# Pseudomonas aeruginosa PA14_24300 DUF1329 domain-containing protein [A0A0H2ZC15]

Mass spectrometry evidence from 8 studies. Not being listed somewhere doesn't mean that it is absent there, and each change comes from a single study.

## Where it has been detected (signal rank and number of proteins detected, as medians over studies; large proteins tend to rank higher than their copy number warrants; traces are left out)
  pellicle biofilm	rank 480 of 1800 (1 study)
  cultured cells	rank 910 of 2600 (7 studies, 420 to 1400)

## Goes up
  nutrient-replete growth vs 48 h nitrogen starvation [Pseudomonas aeruginosa UCBPP-PA14 cells in MOPS minimal medium]: 2.6× (n=4)
  two trpL leader mutations vs miaA deletion alone [Pseudomonas aeruginosa PA14 cultures]: 1.5× (n=3)
  3 h vs 1 h of growth [Pseudomonas aeruginosa PA14 liquid cultures]: 1.6× (n=4)
  6 h vs 1 h of growth [Pseudomonas aeruginosa PA14 liquid cultures]: 1.9× (n=4)